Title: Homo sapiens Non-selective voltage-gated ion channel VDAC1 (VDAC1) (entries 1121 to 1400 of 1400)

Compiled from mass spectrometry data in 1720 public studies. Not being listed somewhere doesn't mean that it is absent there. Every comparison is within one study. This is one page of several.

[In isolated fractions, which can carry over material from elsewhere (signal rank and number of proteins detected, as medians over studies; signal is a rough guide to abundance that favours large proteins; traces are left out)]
U2OS cells, chromatin | rank 340 of 3600 (2 studies, 47 to 620)
iPSC-derived motor neurons, synaptosomes | rank 330 of 3300 (1 study)
breast cancer bone metastatic cells, Dact1 condensates | rank 190 of 1100 (1 study)
OVCAR-8 cells, cell surface | rank 210 of 1300 (1 study)
Huh7 cells, polysomes (Homo sapiens with Poliovirus) | rank 180 of 990 (1 study)
NCI-H358 cells in decellularized lung scaffold, extracellular matrix extract (Homo sapiens with Rattus norvegicus) | rank 320 of 3000 (1 study)
nasal epithelial cells, mucus | rank 380 of 4000 (1 study)
T24 cells, extracellular matrix | rank 180 of 880 (1 study)
cerebral organoids, extracellular vesicles | rank 220 of 1300 (1 study)
HEK293 cells, polysome fractions 11-20 | rank 290 of 2300 (1 study)
Jurkat cells, extracellular vesicles | rank 420 of 4600 (1 study)
cancer-associated myofibroblasts, culture medium | rank 210 of 1000 (1 study)
MDA-MB-231 cells, extracellular vesicles | rank 290 of 1900 (2 studies, 220 to 360)
HIPEC cells, extracellular vesicles (Homo sapiens with Human betaherpesvirus 5) | rank 320 of 2300 (1 study)
HEK293 cells, nucleoplasm | rank 410 of 3700 (2 studies, 180 to 640)
myeloma plasma cells, cell surface | rank 300 of 2000 (1 study)
N/TERT keratinocytes, cell surface | rank 360 of 2800 (1 study)
IMR-90 cells, soluble fraction | rank 580 of 7100 (1 study)
SiHa cells, cytoplasm | rank 320 of 2200 (1 study)
HEK293T cells, microsomes | rank 560 of 6400 (1 study)
REH cells, nucleus | rank 260 of 1400 (1 study)
coronary artery endothelial cells, nucleus | rank 240 of 1200 (1 study)
aortic valve, core matrisome extract | rank 200 of 740 (1 study)
BV-173 cells, cell surface | rank 370 of 2500 (1 study)
UM-UC-3 cells, extracellular matrix | rank 190 of 650 (1 study)
L363 cells, cell surface | rank 410 of 3000 (1 study)
LNCaP cells, extracellular vesicles | rank 480 of 3800 (1 study)
Huh7 cells, polysomes (Homo sapiens with Zika virus) | rank 250 of 960 (1 study)
ARH-77 cells, cell surface | rank 400 of 2500 (1 study)
OMM2.5 cells, extracellular vesicles | rank 320 of 1600 (1 study)
prefrontal cortex, large extracellular vesicles | rank 260 of 1100 (1 study)
frontal cortex, aggregate-depleted supernatant | rank 320 of 1500 (1 study)
aortic valve, extracellular vesicles | rank 240 of 900 (1 study)
pancreatic cancer cell lines, culture medium | rank 340 of 1800 (1 study)
iPSC-derived astrocytes, extracellular vesicles | rank 490 of 3600 (1 study)
platelets, extracellular vesicles | rank 240 of 810 (1 study)
liver, RIPA-insoluble fraction | rank 360 of 1600 (1 study)
BJAB cells, cell surface | rank 280 of 940 (1 study)
HBEC34-KT cells, culture medium | rank 660 of 5000 (1 study)
iPSC-derived astrocytes, extracellular vesicles (Homo sapiens with JC polyomavirus) | rank 560 of 3600 (1 study)
HEK293T cells, extracellular vesicles | rank 540 of 3400 (2 studies, 330 to 740)
MDA-MB-231 cells, cytosol | rank 610 of 4200 (1 study)
hippocampus, lysis buffer extract | rank 610 of 4300 (1 study)
RS4;11 cells, cell surface | rank 490 of 2600 (1 study)
carotid atherosclerotic plaque, extracellular vesicles | rank 320 of 1100 (1 study)
ARPE-19 cells, early endosomes | rank 500 of 2600 (1 study)
EBV B lymphoblastoid cells, cell surface | rank 520 of 2700 (1 study)
fetal cortex cerebroids, cellular CHAPS-soluble fraction | rank 520 of 2700 (1 study)
HEK293F cells, cytoplasm | rank 770 of 5700 (1 study)
lung, extracellular vesicles | rank 440 of 1800 (1 study)
HaCaT cells, culture medium | rank 380 of 1300 (1 study)
PLB-985 cells, extracellular vesicles (Homo sapiens with Aspergillus fumigatus) | rank 430 of 1500 (1 study)
SU-DHL-5 cells, chromatin | rank 670 of 3400 (1 study)
MDA-MB-231 cells, nucleus | rank 820 of 4600 (1 study)
TOM-1 cells, cell surface | rank 580 of 2300 (1 study)
ascites, extracellular vesicles | rank 660 of 2900 (1 study)
SH-SY5Y cells, cell surface | rank 590 of 2300 (1 study)
SUP-B15 cells, cell surface | rank 610 of 2300 (1 study)
RPE1 cells, DNA-protein cross-links | rank 620 of 2200 (1 study)
plasma cells, cell surface | rank 870 of 3500 (1 study)
MOLM-14 cells, extracellular vesicles | rank 780 of 2800 (1 study)
Huh7 cells, nucleus | rank 1000 of 4200 (1 study)
HUVEC, culture medium | rank 920 of 3100 (1 study)
colorectal cancer organoids, culture medium | rank 1100 of 3700 (1 study)

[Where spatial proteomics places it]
mitochondrion | U2OS cells, NCI-H1568 cells, NCI-H1975 cells, NCI-H2009 cells, NCI-H727 cells, Flp-In 293 cells, MRC-5 cells, liver, HEK293 cells, SGBS adipocytes, THP-1 cells, iNeurons, iPSC-CMs, A549 cells

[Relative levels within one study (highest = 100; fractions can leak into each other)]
HCC1569 cells 100, BT-549 cells 85, HCC1937 cells 79, SK-BR-3 cells 75, down to HCC1187 cells 54
SUM185PE cells 100, HCC2157 cells 97, MDA-MB-231 cells 75, MDA-MB-453 cells 66, down to HCC1599 cells 54
cortical neurons 100, neural progenitor cells 44, induced pluripotent stem cells 30
hepatocytes 100, Kupffer cells 51, hepatic stellate cells 50, liver sinusoidal endothelial cells 25
induced pluripotent stem cells 100, RKO cells 79, HT-29 cells 49
BV-173 cells cell surface 100, RS4;11 cells cell surface 74, EBV B lymphoblastoid cells cell surface 59, TOM-1 cells cell surface 49, down to REH cells cell surface 16
ME-1 cells 100, Kasumi-1 cells 92, HL-60 cells 91, PLB-985 cells 79, down to MM6 cells 20
COG-LL-402h cells 100, Kasumi-9 cells 67, COG-LL-319h cells 65, P30-OHKUBO cells 61, down to ALL-PO cells 28
SU.86.86 cells 100, TT cells 76, KYSE-270 cells 53, COR-L24 cells 22
AsPC-1 cells 100, Hs 766T cells 71, PL45 cells 60, MIA PaCa-2 cells 40
Caco-2 cells membranes 100, PNT2 cells membranes 52, SK-BR-3 cells membranes 18
MKN cells 100, NUGC cells 85, HFE cells 35
fractions of trophectoderm stem cells: nanovesicles 100, whole 42, extracellular vesicles 20
HuH-1 cells 100, HLE cells 86, HepG2 cells 84, SNU-182 cells 80, down to HuH-6 cells 41
SK-MEL-2 cells 100, NCI-H2030 cells 75, NCI-H1975 cells 69, BLM cells 64, down to LPS141 cells 43
SW1990 cells 100, Panc 10.05 cells 78, MIA PaCa-2 cells 74, PANC-1 cells 72, down to HPAC cells 30
HuH-1 cells 100, HLE cells 86, HepG2 cells 84, SNU-182 cells 79, down to Huh-6 cells 41
OVSAHO cells 100, JHOC-5 cells 93, KURAMOCHI cells 86, SK-OV-3 cells 76, down to IGROV1 cells 38
bone marrow reticulocytes 100
gastric tumor tissue 100, gastric tumor tissue immune cells 36, gastric tumor stroma 35
MCF-12F cells mitochondria 100, MDA-MB-231 cells mitochondria 78, T47D cells mitochondria 33
K562 cells 100, NOMO-1 cells 80, MOLM-16 cells 43
MCF10A cells 100, BT-549 cells 34, MDA-MB-231 cells 29
fractions of HEK293T cells: whole 100, SEC61b-positive ER membrane vesicles 55, microsomes 47
fractions of MDA-MB-231 cells: motile vesicles 100, blebbisomes 55, large extracellular vesicles 39, small extracellular vesicles 1

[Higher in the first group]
human 1BR3-hTERT immortalized fibroblasts; 6 Gy irradiation (48 h) vs untreated, in PBRM1 knockout cells: 1.3× (n=2)
human A375 melanoma cells; 6-thioguanine vs untreated, in parental cells: 2.3× (n=3, technical repeats)
human A549 lung carcinoma cells (lysate); actinomycin D + nutlin-3a vs untreated: 1.9× (n=3)
primary B cells isolated from human peripheral blood and cultured; EBV infection (4 days) vs uninfected: 1.3× (n=3)
primary B cells isolated from human peripheral blood and cultured; EBV infection (7 days) vs uninfected: 1.4× (n=3)
primary B cells isolated from human peripheral blood and cultured; EBV infection (14 days) vs uninfected: 1.5× (n=3)
primary B cells isolated from human peripheral blood and cultured; EBV infection (28 days) vs uninfected: 1.4× (n=3)
chromatin fraction of human BLaER1 cells; ML-792 (SUMOi) vs DMSO, 24 h after induction: 1.6× (n=3)
sorted CD14++CD16- classical blood monocytes of adults; ARDS vs healthy control: 2.5× (n=4)
concentrated conditioned medium of human bone marrow-derived multipotent stromal cells cultured in serum-free medium; CHIR99021 vs untreated: 1.5× (n=4)
human bone marrow-derived mesenchymal stromal cells expanded in culture; adipogenic differentiation (14 days) vs undifferentiated: 2.8× (n=5)
human bone marrow reticulocytes vs human circulating reticulocytes isolated from peripheral blood; bone marrow (immature) reticulocytes vs circulating reticulocytes: 19× (n=4)
formalin-fixed paraffin-embedded tissue from colorectal cancer patients; primary colorectal cancer tumour vs normal colon tissue: 1.7× (n=16)
colorectal adenocarcinoma tissue of colorectal cancer patients vs colonic mucosa of colorectal cancer patients; colorectal adenocarcinoma vs matched benign colonic mucosa: 1.6× (n=15)
cortical neurons differentiated from human induced pluripotent stem cells vs neural progenitor cells differentiated from human induced pluripotent stem cells; neurons vs neural progenitor cells: 2.1× (n=6)
10-week cortical organoids differentiated from human induced pluripotent stem cells vs human induced pluripotent stem cells (UCLiOO017-A-1 line); cortical organoids (IDMA medium) vs undifferentiated iPSCs: 2.4× (n=3)
10-week cortical organoids differentiated from human induced pluripotent stem cells vs human induced pluripotent stem cells (UCLiOO017-A-1 line); cortical organoids (BrainPhys medium) vs undifferentiated iPSCs: 3.5× (n=3)
human neocortex-derived neuroepithelial stem cell cultures; 60 days of differentiation vs undifferentiated stem cells: 1.6× (n=3)
human neocortex-derived neuroepithelial stem cell cultures; 120 days of differentiation vs undifferentiated stem cells: 2× (n=2)
adipocytes differentiated in culture from stromal vascular fraction cells of human subcutaneous adipose tissue; rosiglitazone vs solvent control: 1.8× (n=7)
esophageal biopsies from humans; Barrett's esophagus vs normal esophagus: 2.4× (n=5)
microdissected parenchymal regions of pancreas from pancreatic ductal adenocarcinoma patients; neoplastic parenchyma vs histologically healthy acinar parenchyma: 1.8× (n=9)
human gingival fibroblasts cultured in vitro; HSV-1 infection 72 h vs 0 h: 1.5× (n=3)
human GSC456 glioblastoma stem cells; YRDC knockdown vs control knockdown, both in high threonine medium: 1.4× (n=4)
human HCC827 lung adenocarcinoma cells; gefitinib-resistant HCC827/GR vs parental HCC827: 2.9× (n=3)
human HEK293T cells; MLN4924 vs DMSO in complete medium: 2.7× (n=4)
human HEK293T cells; MLN4924 vs DMSO in cysteine-free medium: 3.7× (n=4)
differentiated human HepaRG hepatocyte-like cells; high-dose deoxynivalenol vs DMSO vehicle: 1.5× (n=4)
human induced pluripotent stem cells undergoing hepatogenic differentiation; day 12 of HC3X differentiation vs day 0 undifferentiated: 2.2× (n=4)
human induced pluripotent stem cells undergoing hepatogenic differentiation; day 20 of HC3X differentiation vs day 0 undifferentiated: 3.2× (n=4)
human HL-60 acute myeloid leukemia cells; venetoclax-azacitidine resistant subline vs parental: 1.7× (n=4)
human HMC3 microglial cells; narciclasine (24 h) vs DMSO: 1.6× (n=3)
human HMC3 microglial cells; Torin2 (24 h) vs DMSO: 1.6× (n=3)
human HT-1080 fibrosarcoma cells; RSL3 vs vehicle (DMSO): 1.4× (n=3)
human HT-1080 cells; PSTK knockout vs wild type, both treated with BSO: 1.6× (n=5)
NP-40-insoluble fraction of human IMR90 lung fibroblasts; replicative senescent vs proliferative, both ATP-supplemented: 2.3× (n=4)
proliferative early-passage human IMR90 lung fibroblasts; Inflachromene (5 days) vs untreated: 1.6× (n=3)
induced hepatocytes differentiated from human iPSCs in culture vs human induced pluripotent stem cells; induced hepatocytes vs iPSCs, both control: 2.2× (n=5)
human hiPSC-derived Ngn2-induced neurons vs human hiPSCs; Ngn2-induced neurons (18 days) vs hiPSCs: 1.8× (n=2)
day-12 induced neurons derived from human H9 embryonic stem cells; ATG12 knockout vs wild type: 1.6× (n=3)
day-12 induced neurons derived from human H9 embryonic stem cells; Torin vs untreated, in quintuple ER-phagy receptor knockout: 1.3× (n=3)
human iPSC-derived NGN2-induced glial-free excitatory neurons (igNeurons) differentiated from iPSCs; 9 days of differentiation vs undifferentiated iPSCs: 2.1× (n=3)
human iPSC-derived NGN2-induced glial-free excitatory neurons (igNeurons) differentiated from iPSCs; day 40 neurons vs undifferentiated iPSCs: 4.7× (n=3)
human iPSC-derived cells carrying doxycycline-inducible NGN2, cultured feeder-free; day 7 of neuronal induction vs undifferentiated iPSCs: 1.7× (n=3)
human iPSC-derived cells carrying doxycycline-inducible NGN2, cultured feeder-free; day 14 of neuronal induction vs undifferentiated iPSCs: 2.1× (n=3)
infrarenal abdominal aorta tissue from human adults; aneurysm tissue without thrombus vs control aorta: 2× (n=5)
human iPSC-derived cardiomyocytes; day 60 vs day 5 of maturation, wild type: 4.9× (n=3)
human iPSC-derived cardiomyocytes; day 60 vs day 5 of maturation, cTnC D65A mutant: 3.2× (n=3)
human induced pluripotent stem cells differentiated into keratinocytes in culture; day 17 of differentiation vs day 0: 2.1× (n=5)
human KOLF2.1J iPSCs differentiated into neurons in culture; day 7 of neuronal differentiation vs undifferentiated iPSCs: 2.1× (n=5)
human KOLF2.1J iPSCs differentiated into neurons in culture; day 10 of neuronal differentiation vs undifferentiated iPSCs: 2× (n=5)
human KOLF2.1J iPSCs differentiated into neurons in culture; day 14 of neuronal differentiation vs undifferentiated iPSCs: 2.4× (n=5)
human KOLF2.1J iPSCs differentiated into neurons in culture; day 21 of neuronal differentiation vs undifferentiated iPSCs: 2.4× (n=5)
human KOLF2.1J iPSCs differentiated into neurons in culture; day 28 of neuronal differentiation vs undifferentiated iPSCs: 2.7× (n=5)
human NGN3-inducible iPSC-derived neurons (NGN3m line) differentiated in culture; day 5 vs day 0 of doxycycline-induced NGN3 differentiation: 1.7× (n=3)
human NGN3-inducible iPSC-derived neurons (NGN3m line) differentiated in culture; day 5 vs day 3 of doxycycline-induced NGN3 differentiation: 1.7× (n=3)
human Ff-I01 iPSCs differentiated into hepatocyte-like cells in 2D culture; day 7 of differentiation vs day 0 iPSCs: 1.5× (n=3)
human Ff-I01 iPSCs differentiated into hepatocyte-like cells in 2D culture; day 9 of differentiation vs day 0 iPSCs: 1.5× (n=3)
human Ff-I01 iPSCs differentiated into hepatocyte-like cells in 2D culture; day 11 of differentiation vs day 0 iPSCs: 2.2× (n=3)
human Ff-I01 iPSCs differentiated into hepatocyte-like cells in 2D culture; day 13 of differentiation vs day 0 iPSCs: 2.8× (n=3); this study has 2 more such comparisons
human jejunal enteroids derived from adult stem cells; basal-out suspension culture vs Matrigel culture, both in differentiation medium for 6 days: 1.6× (n=4)
human jejunal enteroids derived from adult stem cells; apical-out suspension culture vs Matrigel culture, both in differentiation medium for 6 days: 2.9× (n=4)
human K562 chronic myeloid leukemia cells and their imatinib-resistant derivative ImR; imatinib-resistant ImR vs parental K562, both drug-free: 1.4× (n=4)
adjacent non-tumour kidney tissue from patients with chromophobe renal cell carcinoma; chromophobe renal cell carcinoma tumour vs adjacent healthy kidney tissue: 2.1× (n=10)
immortalized human KM155C25 skeletal muscle satellite cells; differentiation day 1 (24 h) vs proliferating myoblasts (day -1): 1.4× (n=3)
immortalized human KM155C25 skeletal muscle satellite cells; differentiation day 3 (72 h) vs proliferating myoblasts (day -1): 1.4× (n=3)
immortalized human KM155C25 skeletal muscle satellite cells; differentiation day 4 (96 h) vs proliferating myoblasts (day -1): 1.4× (n=3)
RIPA-insoluble protein fraction of human liver tissue; severe alcohol-related hepatitis vs healthy liver: 1.8× (n=11)
RIPA-insoluble protein fraction of human liver tissue; severe alcohol-related hepatitis vs alcohol-related cirrhosis: 1.7× (n=11)
human LNCaP cells; compound T (48 h) vs DMSO: 1.6× (n=3)
surgically resected lung tissue from lung adenocarcinoma patients; lung adenocarcinoma vs matched adjacent normal lung: 2× (n=22)
airway cells laser-microdissected from human lung tissue sections; fibrotic honeycomb airways vs non-fibrotic control airways: 1.6× (n=6)
monocyte-derived myeloid cells from healthy human blood donors vs monocytes from healthy human blood donors; M1 macrophages vs monocytes: 2.8× (n=3)
monocyte-derived myeloid cells from healthy human blood donors vs monocytes from healthy human blood donors; M2 macrophages vs monocytes: 2.4× (n=3)
human MCF7 breast cancer cells; tamoxifen-resistant (TAMR) vs parental, both serum-starved and unstimulated: 1.6× (n=3)
human MDA-MB-231 breast cancer cells; palbociclib (7 days) vs DMSO, in serum-containing medium: 1.6× (n=2)
human MDA-MB-231 breast cancer cells; palbociclib (7 days) vs DMSO, serum-free medium for the last 24 h: 1.7× (n=3)
human MHH-ES-1 Ewing sarcoma cells with doxycycline-inducible EWSR1-FLI1 shRNA; doxycycline-induced EWSR1-FLI1 knockdown vs untreated: 1.7× (n=3)
human MOLM-14 acute myeloid leukemia cells; 100 nM crenolanib vs DMSO control: 1.3× (n=3)
immortalized human skeletal muscle cells (7304.1 line) in differentiation medium vs immortalized human skeletal muscle cells (7304.1 line) in proliferation medium; differentiation medium vs proliferation medium: 1.5× (n=3)
human PANC-1 pancreatic cancer cells; RMC-7977 (168 h) vs DMSO: 2.4× (n=3)
formalin-fixed paraffin-embedded pancreas tissue from people; acinar cell carcinoma vs normal: 2× (n=9)
formalin-fixed paraffin-embedded pancreas tissue from people; pancreatic ductal adenocarcinoma vs normal: 1.7× (n=9)
pancreatic cells differentiated in vitro from human embryonic stem cell line HUES8; day 59 duct-like organoids vs day 13 pancreatic progenitors: 2.2× (n=3)
human PaTu-8902 pancreatic cancer cells; 500 nM brequinar (7 days) vs DMSO: 1.5× (n=3)
human PaTu-8902 pancreatic cancer cells; 5 uM brequinar (7 days) vs DMSO: 1.7× (n=3)
human PaTu-8988T pancreatic cancer cells; 5 uM brequinar (24 h) vs DMSO: 1.3× (n=3)
human ReNcell neural stem cells differentiated into neurons; day 18 vs day 0 of neuronal induction, 2D culture: 1.6× (n=2)
human ReNcell neural stem cells differentiated into neurons; day 18 vs day 0 of neuronal induction, 3D culture: 1.4× (n=2)
proteinase K-resistant amyloid-enriched pellet from human RT4 bladder cancer cells; formic acid vs water resuspension of the pellet: 5.8× (n=3)
human SH-SY5Y neuroblastoma cells; retinoic acid in 10% FBS for 6 days vs undifferentiated: 1.7× (n=3)
human SH-SY5Y neuroblastoma cells; differentiation for 10 days vs undifferentiated, wild type: 1.8× (n=3)
full-thickness skin biopsies from leg wounds of healthy older adults; 2 days after wounding vs 1 day after wounding: 1.3× (n=14)
in vitro stimulated primary human T cells; chronic vs acute stimulation at day 8: 2.1× (n=3)
human THP-1 cells; Semliki Forest virus infection vs mock: 1.9× (n=4)
culture supernatant of human THP-1 cells; TNF plus cycloheximide (4 h) vs before treatment: 3.4× (n=4)
culture supernatant of human THP-1 cells; TNF plus cycloheximide (24 h) vs before treatment: 2.6× (n=4)
PMA-differentiated human THP-1 macrophages; MVA infection (12 h) vs mock-infected (12 h): 1.4× (n=2)
PMA-differentiated human THP-1 macrophages vs human THP-1 cells; PMA-differentiated M0 macrophages vs undifferentiated THP-1 monocytes: 2.6× (n=3)
human WaGa Merkel cell carcinoma cells; TA shRNA knockdown vs no knockdown, both with doxycycline for 9 days: 1.8× (n=3)

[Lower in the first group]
human 22Rv1 prostate cancer cells vs human RWPE-1 benign prostate epithelial cells; 22Rv1 prostate cancer cells vs benign RWPE-1 cells, both in MEM: 2.7× (n=3)
human A549 cells with doxycycline-induced expression of a V5-tagged protein; interferon alpha (500 U/mL, 16 h) vs untreated, in eGFP-expressing cells: 1.6× (n=3)
large extracellular vesicles isolated from blood plasma of healthy adults; 7 days storage vs immediate processing, citrate tube: 3.1× (n=3)
human BT-549 breast cancer cells vs human MCF-10A breast epithelial cells; BT-549 triple-negative breast cancer cells vs non-tumorigenic MCF-10A cells: 2.9× (n=9)
engineered cardiac microtissues from human embryonic stem cell-derived cardiomyocytes and fibroblasts; hESC-macrophage engraftment vs no macrophages, day 14: 1.7× (n=9)
primary normal human epidermal keratinocytes (NHEK) expanded in culture; UVA irradiation (7 days) vs unirradiated: 2.3× (n=3)
culture medium of human HaCaT keratinocytes; IL-1β vs vehicle control: 2.1× (n=5)
lysosomes purified from human HEK293T cells; LYSET knockout vs wild type: 2× (n=3)
hepatic progenitor cells (day 9 of differentiation) derived from human embryonic stem cells; HNF4A DNA-binding domain deletion vs wild type, at day 9: 2.5× (n=4)
immature hepatocytes (day 16 of differentiation) derived from human embryonic stem cells; HNF4A DNA-binding domain deletion vs wild type, at day 16: 3.1× (n=4)
human HT-29 colorectal adenocarcinoma cells; 25 µM mitragynine (24 h) vs DMSO vehicle: 1.6× (n=5)
polysomes isolated from human Huh7 cells; poliovirus (4 h) vs mock: 1.6× (n=3)
human induced pluripotent stem cells 201B7 vs human dermal fibroblasts HDF1388 in culture; iPSC 201B7 vs parental dermal fibroblasts: 1.8× (n=3)
small extracellular vesicles from the supernatant of human iPSC-derived astrocytes; JC polyomavirus infection (day 21) vs mock infection: 1.9× (n=4)
small extracellular vesicles from the supernatant of human iPSC-derived astrocytes; JC polyomavirus infection (day 28) vs mock infection: 2.1× (n=4)
human K029A melanoma cells; chronic BRAF-inhibitor resistant vs parental, both DMSO-treated: 1.4× (n=3)
formalin-fixed paraffin-embedded kidney explant tissue from humans; diabetic kidney disease vs non-diseased kidney: 1.6× (n=5)
fresh-frozen tumour tissue from patients with liver or bile duct cancers; intrahepatic cholangiocarcinoma on cirrhotic liver vs on normal liver: 1.9× (n=8)
human MCF-7 breast cancer cells FACS-sorted from 3D spheroids; co-culture with neural progenitor cells vs spheroids alone: 1.5× (n=4)
human MDA-MB-231 breast cancer cells vs human MCF-10A breast epithelial cells; MDA-MB-231 triple-negative breast cancer cells vs non-tumorigenic MCF-10A cells: 3.5× (n=9)
human MIA PaCa-2 pancreatic cancer cells; hydroxychloroquine vs water control: 2.3× (n=3)
human MM.1S multiple myeloma cells; pomalidomide (24 h) vs DMSO: 1.6× (n=2)
human PC3 prostate cancer cells vs human RWPE-1 benign prostate epithelial cells; PC3 prostate cancer cells vs benign RWPE-1 cells, both in MEM: 2.9× (n=3)
human RD embryonal rhabdomyosarcoma cells; STAU1 knockdown vs control: 1.7× (n=3)
human induced pluripotent stem cell-derived retinal pigment epithelium monolayers; 48 h after enzymatic dissociation vs undissociated monolayer: 1.3× (n=3)
normal skin tissue adjacent to keloid scars from patients; keloid scar vs adjacent normal skin: 2.1× (n=6)
sonicate fluid from arthroplasty components removed at revision surgery from people; periprosthetic joint infection vs non-infectious arthroplasty failure: 2.5× (n=24)
human pluripotent stem cells differentiating into cerebral organoids; 4 days vs 0 min of differentiation: 1.4× (n=4)
human U1 promonocytic cells latently infected with HIV-1; prostratin vs untreated: 1.3× (n=3)
human U1 promonocytic cells latently infected with HIV-1; DON plus prostratin vs untreated: 1.3× (n=3)

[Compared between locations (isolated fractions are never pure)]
Homo sapiens A549 cells; late vs early endosomes, infected without amphotericin B: 3.2× higher (n=3)
Homo sapiens extracellular vesicles; adipocyte-fraction EVs vs stromal vascular fraction EVs: 5.9× higher (n=11)
extracellular vesicles isolated by density gradient from postmortem brain tissue of individuals with Alzheimer's disease; density fraction 4 (endo-lysosomal-enriched EVs) vs fraction 1 (plasma membrane-enriched EVs): 3.4× higher (n=8)
extracellular vesicles isolated by density gradient from postmortem brain tissue of individuals with Alzheimer's disease; density fraction 7 (mitochondria-enriched EVs) vs fraction 4 (endo-lysosomal-enriched EVs): 9.4× higher (n=8)
extracellular vesicles isolated by density gradient from postmortem brain tissue of individuals with Alzheimer's disease; density fraction 8 vs fraction 1: 66× higher (n=5)
Homo sapiens CD4+ T cells; membrane/organelle fraction vs cytosol, resting cells: 8× higher (n=3)
cortical brain tissue of healthy adult humans; isolated cerebral vessels vs bulk cortical tissue: 2.5× lower (n=4)
Homo sapiens cultured cells; nucleus vs cytoplasm in mock-infected cells: 5.2× higher (n=4)
Homo sapiens; embryonic stem cells vs foreskin fibroblasts: 1.5× lower (n=3)
Homo sapiens; fibroblasts vs iPSCs: 1.3× higher (n=3)
Homo sapiens; foreskin fibroblasts vs HS980 embryonic stem cells: 1.3× higher (n=3)
Homo sapiens foreskin fibroblasts; nuclear vs cytoplasmic fraction, mock-infected: 4.5× higher (n=3)
Homo sapiens; tumor cell regions vs cancer-associated fibroblast regions: 2.6× higher (n=3)
Homo sapiens HEK293F cells; nuclear fraction vs cytoplasmic fraction: 10× higher (n=4)
human HEK293T cells expressing cleavable epitope-tagged SEC61b; microsomes vs cell lysate: 2.1× lower (n=3)
Homo sapiens; HepG2 cells vs PH5CH hepatocytes: 1.9× higher (n=3)
Homo sapiens; HLE cells vs PH5CH hepatocytes: 1.7× higher (n=3)
Homo sapiens; HT-29 cells vs iPSCs: 2× lower (n=3)
Homo sapiens; Huh-7 Lunet hepatoma cells vs HEK293 cells: 1.6× higher (n=4)
extracellular vesicles from conditioned medium of human Jurkat cells; 100,000 g pellet vs 10,000 g pellet: 5.4× lower (n=3)
Homo sapiens; KURAMOCHI vs NIHOVCAR3 cells: 1.9× higher (n=6)
Homo sapiens; KURAMOCHI vs CAOV3 cells: 2× higher (n=6)
Homo sapiens; liver sinusoidal endothelial cells vs hepatocytes: 3.9× lower (n=3)
Homo sapiens; MCF-7 vs HEK293 cells: 1.5× higher (n=3)
extracellular vesicles from human MDA-MB-231 breast cancer cells; MoVes vs small EVs: 450× higher (n=3)
serum-free conditioned medium of human MRC5 lung fibroblasts; extracellular vesicle fraction vs soluble factor fraction: 7× higher (n=5)
Homo sapiens; hSYN1::dTomato+ neurons vs SOX2::EGFP+ progenitors at day 90: 1.5× higher (n=3)
Homo sapiens; hSYN1::dTomato+ neurons vs SOX2::EGFP+ progenitors at day 120: 1.4× higher (n=3)
Homo sapiens; stroma vs tumor epithelium: 2.9× lower (n=15)
Homo sapiens; PC3 vs 22RV1 cells, both vehicle controls in full medium: 1.6× higher (n=2)
human SW480 colorectal cancer cells; small extracellular vesicles vs cell lysate: 34× lower (n=3)
human SW480 colorectal cancer cells; large extracellular vesicles vs cell lysate: 5× lower (n=3)
human SW480 colorectal cancer cells; small membrane-bound remnants vs cell lysate: 1.7× lower (n=3)
human SW620 colorectal cancer cells; large extracellular vesicles vs cell lysate: 11× lower (n=3)
Homo sapiens trophectoderm stem cells; extruded nanovesicles vs whole cell lysate: 2× higher (n=5)
Homo sapiens trophectoderm stem cells; extracellular vesicles vs whole cell lysate: 1.8× lower (n=6)
Homo sapiens; type 2 vs type 1 fibres, before training: 1.6× lower (n=4)
laser-microdissected formalin-fixed post-mortem human brain tissue; white matter vs cortex in control brain: 1.9× lower (n=3)

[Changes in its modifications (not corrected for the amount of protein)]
K109 ubiquitylation (GlyGly on lysine) (P21796): left atrial appendage tissue of patients undergoing cardiac valve surgery; atrial fibrillation vs sinus rhythm: 3.4× higher (n=3)
K109 ubiquitylation (diGly) (P21796): human SH-SY5Y neuroblastoma cells; FT385 (USP30 inhibitor) vs no inhibitor, both with antimycin A/oligomycin A: 4.7× higher (n=2)
K197 acetylation (P21796): human HAP1 cells; HDAC3 knockout with catalytically inactive HDAC3 vs wild type: 1.4× lower (n=3)
K266 ubiquitylation (GlyGly on lysine) (P21796): left atrial appendage tissue of patients undergoing cardiac valve surgery; atrial fibrillation vs sinus rhythm: 4× higher (n=3)
K61 acetylation (P21796): human HAP1 cells; HDAC3 knockout with catalytically inactive HDAC3 vs wild type: 1.3× lower (n=3)
S104 phosphorylation (P21796): human BE(2)-C MYCN-amplified neuroblastoma cells; vincristine vs untreated: 2.6× higher (n=3)
S104 phosphorylation (P21796): left ventricle myocardium of adult humans; advanced heart failure vs non-failing control: 2.6× lower (n=8)
S104 phosphorylation (P21796): human OVCAR5 ovarian cancer cells; cisplatin for 24 h vs untreated, V5-CT45 cells: 1.7× lower (n=4)
S104 phosphorylation (P21796): human retinal pigment epithelial cells; okadaic acid vs untreated: 1.4× lower (n=3)
S104 phosphorylation (P21796): differentiated human SGBS adipocytes at day 12 vs human SGBS preadipocytes; differentiated adipocytes (solvent) vs preadipocytes: quantified only in preadipocytes (n=4)
S104 phosphorylation (P21796): human skin-derived mast cells cultured from skin; SCF (8 min) vs untreated: 2× higher (n=3)
S104 phosphorylation (P21796): human skin-derived mast cells cultured from foreskin tissue; SCF (8 min) vs untreated: 2× higher (n=3)
S104 phosphorylation (P21796): human pluripotent stem cells differentiating into cerebral organoids; 4 days vs 0 min of differentiation: 1.5× lower (n=4)
S104 phosphorylation (P21796): human pluripotent stem cells differentiating into cerebral organoids; 8 days vs 0 min of differentiation: 1.5× lower (n=4)
S215 phosphorylation (P21796): human ML-1 cells; 10% serum (10 min) vs untreated: 9.6× lower (n=4)
S57 phosphorylation (P21796): human retinal pigment epithelial cells; okadaic acid vs untreated: 1.5× lower (n=3)
S57 phosphorylation (P21796): human RPE-1 retinal pigment epithelial cells; DYRK1A(WT)-SFB overexpression vs parental: 2× higher (n=4)
S57 phosphorylation (P21796): human RPE-1 retinal pigment epithelial cells; kinase-dead DYRK1A(K188R)-SFB vs wild-type DYRK1A-SFB overexpression: 1.8× lower (n=4)
S57 phosphorylation (P21796): human pluripotent stem cells differentiating into cerebral organoids; 4 days vs 0 min of differentiation: 1.5× lower (n=4)
S57 phosphorylation (P21796): human pluripotent stem cells differentiating into cerebral organoids; 8 days vs 0 min of differentiation: 1.5× lower (n=4)
S57 phosphorylation (P21796): human SW-480 colorectal adenocarcinoma cells; LB-100 (4 µM, 12 h) vs untreated: 2.1× lower (n=4)
T250 phosphorylation (P21796): human ML-1 cells; 10% serum (10 min) vs untreated: 26× lower (n=4)